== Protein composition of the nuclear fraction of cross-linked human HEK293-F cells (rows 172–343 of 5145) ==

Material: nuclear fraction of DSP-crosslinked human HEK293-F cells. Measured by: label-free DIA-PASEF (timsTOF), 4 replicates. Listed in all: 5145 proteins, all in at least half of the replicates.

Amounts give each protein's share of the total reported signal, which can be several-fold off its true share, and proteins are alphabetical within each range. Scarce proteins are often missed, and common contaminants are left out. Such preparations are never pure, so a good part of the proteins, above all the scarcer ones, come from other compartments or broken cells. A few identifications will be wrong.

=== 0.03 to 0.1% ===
- ACIN1, Apoptotic chromatin condensation inducer in the nucleus
- ACTL6A, Actin-like protein 6A	usual location: nucleus
- ADAR, Double-stranded RNA-specific adenosine deaminase	usual location: cytoplasm and nucleus
- API5, Apoptosis inhibitor 5	usual location: nucleus and cytoplasm
- ATP5F1A, ATP synthase F(1) complex subunit alpha, mitochondrial	usual location: mitochondrion and cell membrane
- ATP5F1B, ATP synthase F(1) complex subunit beta, mitochondrial	usual location: mitochondrion
- BUB3, Mitotic checkpoint protein BUB3	usual location: nucleus and chromosome
- CAPZB, F-actin-capping protein subunit beta	usual location: cytoplasm and cytoskeleton
- CBX1, Chromobox protein homolog 1	usual location: nucleus
- CBX5, Chromobox protein homolog 5	usual location: nucleus and chromosome
- CCAR2, Cell cycle and apoptosis regulator protein 2	usual location: nucleus and cytoplasm
- CDC5L, Cell division cycle 5-like protein	usual location: nucleus and cytoplasm
- CENPV, Centromere protein V	usual location: chromosome and centromere
- CEP55, Centrosomal protein of 55 kDa	usual location: cytoplasm and cytoskeleton
- CHD4, Chromodomain-helicase-DNA-binding protein 4
- CHERP, Calcium homeostasis endoplasmic reticulum protein	usual location: cytoplasm and perinuclear region
- CHTOP, Chromatin target of PRMT1
- CIRBP, Cold-inducible RNA-binding protein	usual location: nucleus and nucleoplasm
- CLTC, Clathrin heavy chain 1	usual location: cytoplasmic vesicle membrane and membrane
- CPSF6, Cleavage and polyadenylation specificity factor subunit 6	usual location: nucleus and nucleoplasm
- CPSF7, Cleavage and polyadenylation specificity factor subunit 7	usual location: nucleus and cytoplasm
- CSTF3, Cleavage stimulation factor subunit 3	usual location: nucleus
- CTBP1, C-terminal-binding protein 1	usual location: cytoplasm and nucleus
- CTNNBL1, Beta-catenin-like protein 1	usual location: nucleus and cytoplasm
- DAZAP1, DAZ-associated protein 1
- DBN1, Drebrin	usual location: cytoplasm and cell projection
- DDB1, DNA damage-binding protein 1	usual location: cytoplasm and nucleus
- DDX23, Probable ATP-dependent RNA helicase DDX23	usual location: nucleus and chromosome
- DDX3X, ATP-dependent RNA helicase DDX3X	usual location: cell membrane and nucleus
- DDX46, Probable ATP-dependent RNA helicase DDX46	usual location: nucleus and cajal body
- DEK, Protein DEK	usual location: nucleus
- EEF1G, Elongation factor 1-gamma
- EIF4A1, Eukaryotic initiation factor 4A-I	usual location: cytoplasm and perinuclear region
- EMG1, Ribosomal RNA small subunit methyltransferase NEP1	usual location: nucleus and nucleolus
- EWSR1, RNA-binding protein EWS	usual location: nucleus and cytoplasm
- FLNA, Filamin-A	usual location: cytoplasm and cell cortex
- FUBP3, Far upstream element-binding protein 3	usual location: nucleus
- GAPDH, Glyceraldehyde-3-phosphate dehydrogenase	usual location: cytoplasm and cytosol
- GNAI2, Guanine nucleotide-binding protein G(i) subunit alpha-2	usual location: cytoplasm and cytoskeleton
- GNB1, Guanine nucleotide-binding protein G(I)/G(S)/G(T) subunit beta-1
- GTF2H2, General transcription factor IIH subunit 2	usual location: nucleus
- GTF2I, General transcription factor II-I
- HCFC1, Host cell factor 1
- HMGB2, High mobility group protein B2	usual location: nucleus and chromosome
- HMGN2, Non-histone chromosomal protein HMG-17	usual location: nucleus and cytoplasm
- HNRNPUL1, Heterogeneous nuclear ribonucleoprotein U-like protein 1	usual location: nucleus
- HSP90B1, Endoplasmin	usual location: endoplasmic reticulum and sarcoplasmic reticulum lumen
- HSPA5, Endoplasmic reticulum chaperone BiP	usual location: endoplasmic reticulum and melanosome
- HSPA9, Stress-70 protein, mitochondrial	usual location: mitochondrion and nucleus
- IGF2BP1, Insulin-like growth factor 2 mRNA-binding protein 1	usual location: nucleus and cytoplasm
- IK, Protein Red	usual location: nucleus and nucleoplasm
- IMMT, MICOS complex subunit MIC60	usual location: mitochondrion
- IRS4, Insulin receptor substrate 4
- KPNA2, Importin subunit alpha-1	usual location: cytoplasm and nucleus
- KPNB1, Importin subunit beta-1	usual location: cytoplasm and nucleus
- LBR, Delta(14)-sterol reductase LBR	usual location: nucleus and endoplasmic reticulum
- LSM2, U6 snRNA-associated Sm-like protein LSm2	usual location: nucleus
- LSM6, U6 snRNA-associated Sm-like protein LSm6	usual location: cytoplasm and nucleus
- MAGOHB, Protein mago nashi homolog 2	usual location: nucleus
- MCM2, DNA replication licensing factor MCM2	usual location: nucleus and chromosome
- MCM4, DNA replication licensing factor MCM4	usual location: nucleus and chromosome
- MCM6, DNA replication licensing factor MCM6	usual location: nucleus and chromosome
- MDC1, Mediator of DNA damage checkpoint protein 1	usual location: nucleus and chromosome
- MSN, Moesin	usual location: cell membrane and cytoplasm
- MTA1, Metastasis-associated protein MTA1	usual location: nucleus and cytoplasm
- MTA2, Metastasis-associated protein MTA2	usual location: nucleus
- MYH9, Myosin-9	usual location: cytoplasm and cytoskeleton
- MYL12B/MYL12A, Myosin regulatory light chain 12B
- NOP56, Nucleolar protein 56	usual location: nucleus and nucleolus
- NOP58, Nucleolar protein 58	usual location: nucleus and nucleolus
- NUMA1, Nuclear mitotic apparatus protein 1	usual location: nucleus and nucleoplasm
- NUP210, Nuclear pore membrane glycoprotein 210	usual location: nucleus and nuclear pore complex
- NUP93, Nuclear pore complex protein Nup93	usual location: nucleus and nuclear pore complex
- ORC5, Origin recognition complex subunit 5	usual location: nucleus and chromosome
- PCNA, Proliferating cell nuclear antigen	usual location: nucleus
- PHB1, Prohibitin 1	usual location: mitochondrion and nucleus
- PHB2, Prohibitin-2	usual location: mitochondrion and cytoplasm
- PHF5A, PHD finger-like domain-containing protein 5A	usual location: nucleus
- PLEC, Plectin
- PLS3, Plastin-3	usual location: cytoplasm
- PNN, Pinin	usual location: nucleus and cell junction
- PPP1CA, Serine/threonine-protein phosphatase PP1-alpha catalytic subunit	usual location: cytoplasm and nucleus
- PRDX1, Peroxiredoxin-1	usual location: cytoplasm and melanosome
- PRKDC, DNA-dependent protein kinase catalytic subunit	usual location: nucleus and nucleolus
- PRMT1, Protein arginine N-methyltransferase 1	usual location: nucleus and nucleoplasm
- PRPF40A, Pre-mRNA-processing factor 40 homolog A	usual location: nucleus
- PRPF6, Pre-mRNA-processing factor 6	usual location: nucleus and nucleoplasm
- PSPC1, Paraspeckle component 1	usual location: nucleus and nucleolus
- PUF60, Poly(U)-binding-splicing factor PUF60
- RACK1, Small ribosomal subunit protein RACK1	usual location: cell membrane and cytoplasm
- RADX, RPA-related protein RADX	usual location: chromosome
- RANGAP1, Ran GTPase-activating protein 1	usual location: cytoplasm and nucleus
- RAVER1, Ribonucleoprotein PTB-binding 1
- RBBP4, Histone-binding protein RBBP4	usual location: nucleus and chromosome
- RBM4, RNA-binding protein 4	usual location: nucleus and nucleolus
- RCC1, Regulator of chromosome condensation	usual location: nucleus and chromosome
- RCC2, Protein RCC2	usual location: nucleus and nucleolus
- RNPS1, RNA-binding protein with serine-rich domain 1	usual location: nucleus and cytoplasm
- RPL12, Large ribosomal subunit protein uL11	usual location: cytoplasm
- RPL13, Large ribosomal subunit protein eL13	usual location: cytoplasm
- RPL13A, Large ribosomal subunit protein uL13	usual location: cytoplasm
- RPL15, Large ribosomal subunit protein eL15	usual location: cytoplasm
- RPL19, Large ribosomal subunit protein eL19	usual location: cytoplasm
- RPL24, Large ribosomal subunit protein eL24	usual location: cytoplasm
- RPL29, Large ribosomal subunit protein eL29	usual location: cytoplasm
- RPL3, Large ribosomal subunit protein uL3	usual location: nucleus and nucleolus
- RPL30, Large ribosomal subunit protein eL30	usual location: cytoplasm
- RPL31, Large ribosomal subunit protein eL31	usual location: cytoplasm
- RPL34, Large ribosomal subunit protein eL34	usual location: cytoplasm and cytosol
- RPL37A, Large ribosomal subunit protein eL43	usual location: cytoplasm
- RPL38, Large ribosomal subunit protein eL38	usual location: cytoplasm
- RPL4, Large ribosomal subunit protein uL4	usual location: cytoplasm
- RPL5, Large ribosomal subunit protein uL18	usual location: cytoplasm and nucleus
- RPL9, Large ribosomal subunit protein uL6	usual location: cytoplasm
- RPLP0, Large ribosomal subunit protein uL10	usual location: nucleus and cytoplasm
- RPLP2, Large ribosomal subunit protein P2
- RPS11, Small ribosomal subunit protein uS17	usual location: cytoplasm and nucleus
- RPS13, Small ribosomal subunit protein uS15	usual location: cytoplasm and nucleus
- RPS14, Small ribosomal subunit protein uS11	usual location: cytoplasm and nucleus
- RPS15A, Small ribosomal subunit protein uS8	usual location: cytoplasm and nucleus
- RPS18, Small ribosomal subunit protein uS13	usual location: cytoplasm
- RPS25, Small ribosomal subunit protein eS25	usual location: cytoplasm
- RPS3, Small ribosomal subunit protein uS3	usual location: cytoplasm and nucleus
- RPS3A, Small ribosomal subunit protein eS1	usual location: cytoplasm and nucleus
- RPS5, Small ribosomal subunit protein uS7	usual location: cytoplasm and nucleus
- RPS7, Small ribosomal subunit protein eS7	usual location: cytoplasm and cytoskeleton
- RPS8, Small ribosomal subunit protein eS8	usual location: cytoplasm and membrane
- RPSA, Small ribosomal subunit protein uS2	usual location: cell membrane and cytoplasm
- RSL1D1, Ribosomal L1 domain-containing protein 1	usual location: nucleus and nucleolus
- RTCB, RNA-splicing ligase RtcB homolog	usual location: nucleus and cytoplasm
- RUVBL2, RuvB-like 2	usual location: nucleus and nucleoplasm
- SAFB2, Scaffold attachment factor B2	usual location: cytoplasm and nucleus
- SART1, U4/U6.U5 tri-snRNP-associated protein 1	usual location: nucleus
- SET, Protein SET	usual location: cytoplasm and cytosol
- SF3A2, Splicing factor 3A subunit 2	usual location: nucleus
- SF3B4, Splicing factor 3B subunit 4	usual location: nucleus
- SF3B6, Splicing factor 3B subunit 6	usual location: nucleus
- SLTM, SAFB-like transcription modulator	usual location: nucleus
- SMARCA5, SWI/SNF-related matrix-associated actin-dependent regulator of chromatin subfamily A member 5	usual location: nucleus and chromosome
- SMARCC1, SWI/SNF complex subunit SMARCC1	usual location: nucleus and cytoplasm
- SMC1A, Structural maintenance of chromosomes protein 1A	usual location: nucleus and chromosome
- SMC3, Structural maintenance of chromosomes protein 3	usual location: nucleus and chromosome
- SMU1, WD40 repeat-containing protein SMU1	usual location: cytoplasm and nucleus
- SNRNP40, U5 small nuclear ribonucleoprotein 40 kDa protein	usual location: nucleus
- SNU13, NHP2-like protein 1	usual location: nucleus and nucleolus
- SON, Protein SON	usual location: nucleus
- SPTBN1, Spectrin beta chain, non-erythrocytic 1	usual location: cytoplasm and cytoskeleton
- SRP14, Signal recognition particle 14 kDa protein	usual location: cytoplasm
- SRRT, Serrate RNA effector molecule homolog	usual location: nucleus and nucleoplasm
- SRSF11, Serine/arginine-rich splicing factor 11	usual location: nucleus
- SRSF5, Serine/arginine-rich splicing factor 5	usual location: nucleus
- SSB, Lupus La protein	usual location: nucleus
- STRBP, Spermatid perinuclear RNA-binding protein	usual location: cytoplasm
- SYMPK, Symplekin	usual location: cytoplasm and cytoskeleton
- TCOF1, Treacle protein	usual location: nucleus and nucleolus
- THRAP3, Thyroid hormone receptor-associated protein 3	usual location: nucleus and nucleoplasm
- TIAL1, Nucleolysin TIAR	usual location: nucleus and cytoplasm
- TKT, Transketolase
- TLE3, Transducin-like enhancer protein 3	usual location: nucleus
- TOP1, DNA topoisomerase 1	usual location: nucleus and nucleolus
- TOP2A, DNA topoisomerase 2-alpha	usual location: cytoplasm and nucleus
- TPM3, Tropomyosin 3
- TUBB6, Tubulin beta-6 chain	usual location: cytoplasm and cytoskeleton
- U2AF2, Splicing factor U2AF 65 kDa subunit	usual location: nucleus
- U2SURP, U2 snRNP-associated SURP motif-containing protein	usual location: nucleus
- UTP4, U3 small nucleolar RNA-associated protein 4 homolog	usual location: nucleus and nucleolus
- VDAC3, Non-selective voltage-gated ion channel VDAC3	usual location: mitochondrion and membrane
- WBP11, WW domain-binding protein 11	usual location: nucleus and cytoplasm
- WDR18, WD repeat-containing protein 18	usual location: nucleus and nucleolus
- YBX3, Y-box-binding protein 3	usual location: cytoplasm and nucleus
- YWHAE, 14-3-3 protein epsilon	usual location: nucleus and cytoplasm
- ZNF326, DBIRD complex subunit ZNF326	usual location: nucleus